== Deinococcus radiodurans R1 after 10 kGy ionizing radiation and 2 h recovery versus sham ==

Exponential-phase D. radiodurans cultures were irradiated with 10 kGy from an electron-beam source, diluted into fresh medium and allowed to recover for two hours before harvest, and were compared with mock-treated cultures. This bacterium repairs a shattered genome within hours, largely through proteins of the radiation and desiccation response regulon. Proteins were quantified by label-free shotgun proteomics.

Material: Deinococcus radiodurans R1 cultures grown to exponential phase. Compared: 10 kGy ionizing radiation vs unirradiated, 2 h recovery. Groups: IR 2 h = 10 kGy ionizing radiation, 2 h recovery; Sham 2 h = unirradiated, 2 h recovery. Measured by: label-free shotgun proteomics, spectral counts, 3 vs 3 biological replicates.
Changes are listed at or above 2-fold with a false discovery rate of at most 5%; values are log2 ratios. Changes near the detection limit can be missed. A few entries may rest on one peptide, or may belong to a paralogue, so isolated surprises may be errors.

Of 1679 proteins tested, 23 were higher and 7 lower in “IR 2 h” than in “Sham 2 h”.

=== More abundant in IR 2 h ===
- ddrD, DNA damage response protein D [Q9RXI7] [+4.9]
- ddrB, Single-stranded DNA-binding protein DdrB [Q9RY80] [+3.7]
- groEL, Chaperonin GroEL [Q9RWQ9] [+3.5]
- ssb, Single-stranded DNA-binding protein [Q9RY51] [+2.9]
- DR_0139, GTPase HflX (GTP-binding protein HflX) [Q9RY13] [+2.4]
- DR_2275, UvrABC system protein B (Protein UvrB) (Excinuclease ABC subunit B) [Q9RS52] [+1.6]
- xpt, Xanthine phosphoribosyltransferase [Q9RTY2] [+1.6]
- recA, Protein RecA [P42443] [+1.5]
- cinA, CinA-like protein [O32508] [+1.5]
- DR_0906, DNA topoisomerase (ATP-hydrolyzing) (EC 5.99.1.3) [Q9RVW5] [+1.5]
- uvrA, UvrABC system protein A [Q46577] [+1.3]
- rpsE, Small ribosomal subunit protein uS5 [Q9RSL1] [+1.2]
- lon, Lon protease [Q9RXG4] [+1.0]

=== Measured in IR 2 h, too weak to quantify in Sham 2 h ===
- ddrA, Single-stranded DNA-binding protein DdrA [Q9RX92] [3/3 replicates]
- DR_0971, Electron transfer flavoprotein, beta subunit [Q9RVQ1] [3/3 replicates]
- rpsI, Small ribosomal subunit protein uS9 [Q9RXY0] [3/3 replicates]
- DR_1315, DUF2382 domain-containing protein [Q9RUR7] [3/3 replicates]
- DR_A0345, Erythromycin esterase [Q7DF92] [3/3 replicates]
- DR_0215, Aminotransferase, class V [Q9RXU1] [3/3 replicates]
- DR_1358, Outer membrane protein [Q9RUM6] [3/3 replicates]
- DR_0019, Adhesin domain-containing protein [Q9RYD1] [3/3 replicates]
- luxS, S-ribosylhomocysteine lyase [Q9RRU8] [3/3 replicates]
- DR_2173, WGR domain-containing protein [Q9RSF1] [3/3 replicates]

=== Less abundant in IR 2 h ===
- murA, UDP-N-acetylglucosamine 1-carboxyvinyltransferase [Q9RVA6] [-2.5]

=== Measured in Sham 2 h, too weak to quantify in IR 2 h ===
- DR_0608, N-acetyltransferase domain-containing protein [Q9RWQ8] [3/3 replicates]
- DR_2376, Transcriptional regulator, TetR family [Q9RRV9] [3/3 replicates]
- DR_0925, Low-affinity inorganic phosphate transporter, putative [Q9RVU7] [3/3 replicates]
- DR_1765, Alkyl hydroperoxide reductase AhpD (EC 1.11.1.15) [Q9RTJ7] [3/3 replicates]
- DR_2155, Amino acid ABC transporter, permease protein [Q9RSG9] [3/3 replicates]
- DR_0397, Molybdopterin oxidoreductase [Q9RXB8] [3/3 replicates]

DdrD, DdrB, DdrA and SSB rise strongly, joined by RecA, the gyrase B subunit DR_0906 and the nucleotide excision repair proteins UvrA and UvrB. The chaperonin GroEL and Lon protease also increase, consistent with a need to refold or clear damaged proteins.